## alaS (Alanine--tRNA ligase), Bacillus subtilis [O34526]

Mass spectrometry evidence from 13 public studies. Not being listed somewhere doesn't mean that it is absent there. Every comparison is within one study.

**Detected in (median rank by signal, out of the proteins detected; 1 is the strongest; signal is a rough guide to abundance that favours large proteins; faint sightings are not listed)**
  spores and germinating cells [#150 of 1500 (1 study)]
  spores [#180 of 1500 (2 studies, 150 to 210)]
  pellicle biofilm [#230 of 2500 (1 study)]
  cultured cells [#220 of 1700 (8 studies, middle half 160 to 250)]

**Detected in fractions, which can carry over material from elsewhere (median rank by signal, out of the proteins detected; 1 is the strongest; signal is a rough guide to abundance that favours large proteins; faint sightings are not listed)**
  cultured cells, soluble fraction [#250 of 1700 (1 study)]
  cultured cells, cytosol [#210 of 800 (1 study)]

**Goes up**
  Bacillus subtilis cultures grown in LB medium at 37 °C; ymcA deletion vs wild type, before heat shock: 1.9-fold (n=3)